## ari-1.1 – E3 ubiquitin-protein ligase ari-1.1, Caenorhabditis elegans

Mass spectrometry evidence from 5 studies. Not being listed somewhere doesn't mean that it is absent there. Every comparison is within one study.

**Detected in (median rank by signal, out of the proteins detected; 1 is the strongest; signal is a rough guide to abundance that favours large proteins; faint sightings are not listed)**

young adult [no. 3400 of 5400 (1 study)]
L4 larva [no. 4100 of 6000 (1 study)]

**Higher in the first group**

UV-B (60 mJ/cm2, 6 h) vs mock treatment — whole L1 larvae of Caenorhabditis elegans (wild type N2) — 1.7× (n=5)
UV-B (60 mJ/cm2, 6 h) vs mock treatment — whole L1 larvae of Caenorhabditis elegans lin-52(n771) mutants — 1.6× (n=5)
adult day 12 vs adult day 2, both control RNAi — whole adult Caenorhabditis elegans worms fed E. coli HT115 — 2.4× (n=5)

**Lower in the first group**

added Sip1 vs no added chaperone — insoluble fraction of lysate from non-synchronized hsp-17 deletion Caenorhabditis elegans heated at 37 °C — quantified only in lysate alone (n=4)